# Staphylococcus aureus SAUSA300_1536 – Threonylcarbamoyladenosine tRNA methylthiotransferase MtaB

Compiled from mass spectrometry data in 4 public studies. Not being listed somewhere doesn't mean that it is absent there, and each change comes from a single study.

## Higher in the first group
- Staphylococcus aureus USA300 JE2 cultures in BHI broth; cefazolin (16 µg/mL) vs untreated: 21-fold (n=3)

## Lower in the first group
- Staphylococcus aureus USA300 LAC wild-type cells grown in TSB; 500 µM 2,2-dipyridyl (6 h) vs untreated: quantified only in untreated (n=3)
- Staphylococcus aureus USA300 Lac (JE2) cells; 6 µM L15 (5 h) vs DMSO: 3-fold (n=4)
- cells of Staphylococcus aureus USA300 LAC grown in TSB; 6 h vs 3 h of growth: 4.8-fold (n=4)
- cells of Staphylococcus aureus USA300 LAC grown in TSB; 16 h vs 3 h of growth: 13-fold (n=4)
- secreted proteins from Staphylococcus aureus USA300 LAC cultures grown in TSB; 6 h vs 3 h of growth: 4.5-fold (n=4)
- secreted proteins from Staphylococcus aureus USA300 LAC cultures grown in TSB; 16 h vs 3 h of growth: quantified only in 3 h (n=4)